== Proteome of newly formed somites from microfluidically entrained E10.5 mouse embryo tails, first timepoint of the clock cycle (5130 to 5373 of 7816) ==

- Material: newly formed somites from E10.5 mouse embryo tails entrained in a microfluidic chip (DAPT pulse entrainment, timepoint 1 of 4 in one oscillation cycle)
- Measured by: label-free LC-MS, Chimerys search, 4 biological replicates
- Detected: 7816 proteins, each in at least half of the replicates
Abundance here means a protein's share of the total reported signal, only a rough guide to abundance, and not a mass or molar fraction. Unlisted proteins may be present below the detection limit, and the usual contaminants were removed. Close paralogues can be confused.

rank,gene name,description,abundance (ppm)
5130,Pon2,Serum paraoxonase/arylesterase 2,6.2
5131,Cep192,Centrosomal protein 192,6.2
5132,Ift25,Intraflagellar transport protein 25 homolog,6.2
5133,Slc7a6os,Probable RNA polymerase II nuclear localization protein SLC7A6OS,6.2
5134,Fars2,"Phenylalanine--tRNA ligase, mitochondrial",6.2
5135,Hs2st1,Heparan sulfate 2-O-sulfotransferase 1,6.2
5136,Setd1b,Histone-lysine N-methyltransferase SETD1B,6.1
5137,Vps39,Vam6/Vps39-like protein,6.1
5138,Igsf3,Immunoglobulin superfamily member 3,6.1
5139,Pygm,"Glycogen phosphorylase, muscle form",6.1
5140,Rps4l,40S ribosomal protein S4,6.1
5141,Wwc1,Protein KIBRA,6.1
5142,Top3a,DNA topoisomerase,6.1
5143,Gemin7,Gem-associated protein 7,6.1
5144,Zbtb21,Zinc finger and BTB domain-containing 21,6.1
5145,Bcl10,B-cell lymphoma/leukemia 10,6.1
5146,Tax1bp3,Tax1-binding protein 3,6.1
5147,Spg21,Maspardin,6.1
5148,B7U582,Heat shock protein 70-2,6.1
5149,Prickle1,Prickle-like protein 1,6.1
5150,Mogat2,2-acylglycerol O-acyltransferase 2,6.1
5151,Commd8,COMM domain containing 8,6.1
5152,Fermt1,Fermitin family homolog 1,6.1
5153,Pgm2l1,"Glucose 1,6-bisphosphate synthase",6.1
5154,Hexa,Beta-hexosaminidase subunit alpha,6.1
5155,Wipf1,WAS/WASL-interacting protein family member 1,6.1
5156,Rfk,Riboflavin kinase,6.1
5157,Wdr20,"MCG14935, isoform CRA_a",6.1
5158,Aida,"Axin interactor, dorsalization-associated protein",6.1
5159,Ccdc85c,Coiled-coil domain-containing protein 85C,6.1
5160,Plekho2,Pleckstrin homology domain-containing family O member 2,6.1
5161,Spag5,Sperm-associated antigen 5,6.1
5162,Sqle,Squalene monooxygenase,6.1
5163,Vps37c,Vacuolar protein sorting-associated protein 37C,6.1
5164,Exoc3l2,Exocyst complex component 3-like 2,6.1
5165,Lix1l,LIX1-like protein,6
5166,Dixdc1,Dixin,6
5167,Cxxc5,CXXC-type zinc finger protein 5,6
5168,Zdhhc20,Palmitoyltransferase ZDHHC20,6
5169,Zmynd11,Zinc finger MYND domain-containing protein 11,6
5170,Zfp51,Zinc finger protein 51,6
5171,Ten1,CST complex subunit TEN1,6
5172,Akr1c19,"Aldo-keto reductase family 1, member C19",6
5173,Alg5,Putative uncharacterized protein,6
5174,Rufy1,RUN and FYVE domain-containing protein 1,6
5175,Ptpmt1,Putative uncharacterized protein,6
5176,Xxylt1,Xyloside xylosyltransferase 1,6
5177,Slmap,Sarcolemmal membrane-associated protein,6
5178,Mvb12b,Multivesicular body subunit 12B,6
5179,Sec14l2,SEC14-like protein 2,6
5180,Med31,Mediator of RNA polymerase II transcription subunit 31,6
5181,Gtf2h4,General transcription factor IIH subunit 4,6
5182,Tacc1,Transforming acidic coiled-coil-containing protein 1,6
5183,Jarid2,Protein Jumonji,6
5184,Rbm38,RNA-binding protein 38,6
5185,Otulin,Ubiquitin thioesterase otulin,6
5186,Emc6,ER membrane protein complex subunit 6,5.9
5187,Dnajc5,Dnajc5 protein,5.9
5188,Atf2,Cyclic AMP-dependent transcription factor ATF-2,5.9
5189,Mkrn2,E3 ubiquitin-protein ligase makorin-2,5.9
5190,Ppp2r5a,Putative uncharacterized protein,5.9
5191,Dnajc25,DnaJ homolog subfamily C member 25,5.9
5192,Vamp4,Vesicle-associated membrane protein 4,5.9
5193,Arl15,ADP-ribosylation factor-like protein 15,5.9
5194,Herc1,HECT and RLD domain-containing E3 ubiquitin protein ligase family member 1,5.9
5195,Nupl2,Nucleoporin-like protein 2,5.9
5196,Arfip2,Arfaptin-2,5.9
5197,Slc38a4,Sodium-coupled neutral amino acid transporter 4,5.9
5198,Phyhipl,Phytanoyl-CoA hydroxylase-interacting protein-like,5.9
5199,Med13,Mediator of RNA polymerase II transcription subunit 13,5.9
5200,Cuedc2,CUE domain-containing protein 2,5.9
5201,Plekha7,Pleckstrin homology domain-containing family A member 7,5.9
5202,Chkb,Choline/ethanolamine kinase,5.9
5203,Tbc1d10b,TBC1 domain family member 10B,5.9
5204,Scarb2,Lysosome membrane protein 2,5.9
5205,Zfp825,Zinc finger protein 825,5.9
5206,Traip,E3 ubiquitin-protein ligase TRAIP,5.8
5207,Fam32a,Protein FAM32A,5.8
5208,Edrf1,Erythroid differentiation-related factor 1,5.8
5209,Odr4,Protein odr-4 homolog,5.8
5210,Ankrd50,Ankyrin repeat domain 50,5.8
5211,Tmem30a,Cell cycle control protein 50A,5.8
5212,Lsr,Lipolysis-stimulated lipoprotein receptor,5.8
5213,Sox5,"SRY-box containing gene 5, isoform CRA_b",5.8
5214,Ankrd11,Ankyrin repeat domain-containing protein 11,5.8
5215,Tent2,Poly(A) RNA polymerase GLD2,5.8
5216,Glcci1,Glucocorticoid-induced transcript 1 protein,5.8
5217,Gys1,"Glycogen [starch] synthase, muscle",5.8
5218,Abcb10,"ATP-binding cassette sub-family B member 10, mitochondrial",5.8
5219,Meak7,MTOR-associated protein MEAK7,5.8
5220,Nbea,Neurobeachin,5.8
5221,Ttc38,Tetratricopeptide repeat protein 38,5.7
5222,Tspan14,Tetraspanin-14,5.7
5223,Sema4b,Semaphorin-4B,5.7
5224,Gpn3,GPN-loop GTPase 3,5.7
5225,Fblim1,Filamin-binding LIM protein 1,5.7
5226,Slc44a2,Choline transporter-like protein 2,5.7
5227,Lsm11,U7 snRNA-associated Sm-like protein LSm11,5.7
5228,Lrrc58,Leucine-rich repeat-containing protein 58,5.7
5229,Cfap418,Cilia- and flagella-associated protein 418,5.7
5230,Dph6,Diphthine--ammonia ligase,5.7
5231,Znhit3,Zinc finger HIT domain-containing protein 3,5.7
5232,Abat,"4-aminobutyrate aminotransferase, mitochondrial",5.7
5233,Rassf2,Ras association domain-containing protein 2,5.7
5234,Dda1,DET1- and DDB1-associated protein 1,5.7
5235,Trappc2l,Trafficking protein particle complex subunit 2-like protein,5.7
5236,Gtf3c6,General transcription factor 3C polypeptide 6,5.7
5237,Fig4,Putative uncharacterized protein,5.7
5238,Q9CQ90,Uncharacterized protein C9orf85 homolog,5.7
5239,Zcchc7,Zinc finger CCHC domain-containing protein 7,5.7
5240,Lrrc8a,Volume-regulated anion channel subunit LRRC8A,5.7
5241,Epc1,Enhancer of polycomb homolog 1,5.7
5242,Lins1,Protein Lines homolog 1,5.6
5243,Cds2,Phosphatidate cytidylyltransferase 2,5.6
5244,Tmx4,Thioredoxin-related transmembrane protein 4,5.6
5245,Zmym1,"Zinc finger, MYM domain containing 1",5.6
5246,Mpdu1,Mannose-P-dolichol utilization defect 1,5.6
5247,Commd7,Commd7 protein,5.6
5248,Abhd14b,Protein ABHD14B,5.6
5249,Hjurp,Holliday junction recognition protein,5.6
5250,Cyb5r1,NADH-cytochrome b5 reductase 1,5.6
5251,Eno2,Putative uncharacterized protein,5.6
5252,Cnot6,CCR4-NOT transcription complex subunit 6,5.6
5253,Plscr1,Phospholipid scramblase 1,5.6
5254,Gtpbp10,GTP-binding protein 10,5.6
5255,Mex3d,RNA-binding protein MEX3D,5.6
5256,Lpl,Lipoprotein lipase,5.6
5257,Mpp7,MAGUK p55 subfamily member 7,5.6
5258,Ccnl1,Cyclin-L1,5.6
5259,Yipf3,Protein YIPF3,5.6
5260,Atp2b2,Calcium-transporting ATPase,5.6
5261,Tars3,"Threonine--tRNA ligase 2, cytoplasmic",5.6
5262,Cadm3,Cell adhesion molecule 3,5.6
5263,Nectin1,Nectin-1,5.6
5264,Ciao3,Cytosolic iron-sulfur assembly component 3,5.6
5265,Gpatch1,G patch domain-containing protein 1,5.6
5266,Smpd1,Sphingomyelin phosphodiesterase,5.6
5267,Trim27,Zinc finger protein RFP,5.6
5268,Dmxl1,DmX-like protein 1,5.6
5269,Mettl6,tRNA N(3)-cytidine methyltransferase METTL6,5.5
5270,Brca1,Breast cancer type 1 susceptibility protein homolog,5.5
5271,Rnf7,RING-box protein 2,5.5
5272,Specc1,Cytospin-B,5.5
5273,Atg12,Ubiquitin-like protein ATG12,5.5
5274,Jade3,Protein Jade-3,5.5
5275,Tmem59,Transmembrane protein 59,5.5
5276,Alg8,"Alpha-1,3-glucosyltransferase",5.5
5277,Emc4,ER membrane protein complex subunit 4,5.5
5278,Med30,Mediator of RNA polymerase II transcription subunit 30,5.5
5279,Kbtbd4,Kelch repeat and BTB domain-containing protein 4,5.5
5280,L3mbtl3,Lethal(3)malignant brain tumor-like protein 3,5.5
5281,Wars2,"Tryptophan--tRNA ligase, mitochondrial",5.5
5282,Nars2,Asparaginyl-tRNA synthetase,5.5
5283,Evi5,Ecotropic viral integration site 5 protein,5.5
5284,Igsf8,Immunoglobulin superfamily member 8,5.5
5285,Fyn,Tyrosine-protein kinase Fyn,5.5
5286,Dhps,Deoxyhypusine synthase,5.5
5287,Cenph,Centromere protein H,5.5
5288,Creg1,Protein CREG1,5.5
5289,Mmab,Corrinoid adenosyltransferase MMAB,5.5
5290,Nol4l,Nucleolar protein 4-like,5.5
5291,Deptor,Depdc6-001,5.5
5292,Dclk1,MKIAA0369 protein,5.5
5293,Ddi1,Protein DDI1 homolog 1,5.5
5294,Galt,Galactose-1-phosphate uridylyltransferase,5.5
5295,Twnk,Twinkle mtDNA helicase,5.4
5296,Rnd3,Rho-related GTP-binding protein RhoE,5.4
5297,Nsmaf,Protein FAN,5.4
5298,Hsdl1,Inactive hydroxysteroid dehydrogenase-like protein 1,5.4
5299,Pimreg,Protein PIMREG,5.4
5300,Nemp1,Nuclear envelope integral membrane protein 1,5.4
5301,Nudt19,Acyl-coenzyme A diphosphatase NUDT19,5.4
5302,Mpzl1,Myelin protein zero-like protein 1,5.4
5303,Pdcl,Putative uncharacterized protein,5.4
5304,Yaf2,YY1-associated factor 2,5.4
5305,Gm3839,Glyceraldehyde-3-phosphate dehydrogenase,5.4
5306,Rab24,"RAB24, member RAS oncogene family",5.4
5307,Ccdc102a,Coiled-coil domain containing 102A,5.4
5308,Ctsc,Putative uncharacterized protein,5.4
5309,Proser1,Proline and serine-rich protein 1,5.4
5310,Crb2,Protein crumbs homolog 2,5.4
5311,Gimap4,GTPase IMAP family member 4,5.4
5312,Cers2,Ceramide synthase 2,5.4
5313,Arrb1,Beta-arrestin-1,5.4
5314,Cic,Protein capicua homolog,5.4
5315,Fahd2a,"Oxaloacetate tautomerase Fahd2a, mitochondrial",5.4
5316,Setx,Probable helicase senataxin,5.4
5317,Ccdc59,Thyroid transcription factor 1-associated protein 26,5.4
5318,5031439G07Rik,RIKEN cDNA 5031439G07 gene,5.4
5319,Mpg,DNA-3-methyladenine glycosylase,5.4
5320,Zfp518b,Zinc finger protein 518B,5.4
5321,Tgif1,Homeobox protein TGIF1,5.4
5322,Nin,Ninein,5.4
5323,Apbb1,Amyloid beta A4 precursor protein-binding family B member 1,5.4
5324,Fv1,Friend virus susceptibility protein 1,5.4
5325,Rc3h1,Roquin-1,5.4
5326,Clk2,Dual-specificity protein kinase CLK2,5.4
5327,Sbf2,Myotubularin-related protein 13,5.4
5328,Tipin,TIMELESS-interacting protein,5.4
5329,Gnb1l,MKIAA1645 protein,5.4
5330,Gmeb2,Glucocorticoid modulatory element-binding protein 2,5.4
5331,Lamc2,Laminin subunit gamma-2,5.4
5332,Notch3,Neurogenic locus notch homolog protein 3,5.4
5333,Ggct,Gamma-glutamylcyclotransferase,5.4
5334,Sbf1,Myotubularin-related protein 5,5.3
5335,Rnase4,Putative uncharacterized protein,5.3
5336,Ncoa3,Nuclear receptor coactivator 3,5.3
5337,Avl9,Late secretory pathway protein AVL9 homolog,5.3
5338,Phkb,Phosphorylase b kinase regulatory subunit beta,5.3
5339,Aftph,Aftiphilin,5.3
5340,Tmem126a,Transmembrane protein 126A,5.3
5341,Ergic2,Endoplasmic reticulum-Golgi intermediate compartment protein 2,5.3
5342,Tead2,Transcriptional enhancer factor TEF-4,5.3
5343,Gtf2h1,General transcription factor IIH subunit 1,5.3
5344,Commd5,COMM domain-containing protein 5,5.3
5345,Ttf1,Transcription termination factor 1,5.3
5346,Fkbpl,FK506-binding protein-like,5.3
5347,Gigyf1,GRB10-interacting GYF protein 1,5.3
5348,C2cd5,C2 domain-containing protein 5,5.3
5349,Cuta,Protein CutA,5.3
5350,Cox7a2l,"Cytochrome c oxidase subunit 7A-related protein, mitochondrial",5.3
5351,Spty2d1,Protein SPT2 homolog,5.3
5352,Bola3,BolA-like protein 3,5.3
5353,Nbr1,Neighbor of Brca1 gene 1,5.3
5354,Chchd5,Coiled-coil-helix-coiled-coil-helix domain-containing protein 5,5.3
5355,Romo1,Reactive oxygen species modulator 1,5.3
5356,Fut8,"Alpha-(1,6)-fucosyltransferase",5.2
5357,Pax9,Paired box protein Pax-9,5.2
5358,Pan3,PAN2-PAN3 deadenylation complex subunit Pan3,5.2
5359,Slc6a6,Transporter,5.2
5360,Bag4,BAG family molecular chaperone regulator 4,5.2
5361,Ptdss2,Phosphatidylserine synthase 2,5.2
5362,Tmem168,Transmembrane protein 168,5.2
5363,Rbsn,Rabenosyn-5,5.2
5364,Gla,Putative uncharacterized protein,5.2
5365,Mapk12,Mitogen-activated protein kinase 12,5.2
5366,Spock2,Testican-2,5.2
5367,Mapk8ip3,C-Jun-amino-terminal kinase-interacting protein 3,5.2
5368,Ube2a,Ubiquitin-conjugating enzyme E2 A,5.2
5369,Ptrhd1,Putative peptidyl-tRNA hydrolase PTRHD1,5.2
5370,Cacul1,CDK2-associated and cullin domain-containing protein 1,5.2
5371,Plekhg3,Pleckstrin homology domain-containing family G member 3,5.2
5372,Smurf2,E3 ubiquitin-protein ligase SMURF2,5.2
5373,Gatb,"Glutamyl-tRNA(Gln) amidotransferase subunit B, mitochondrial",5.2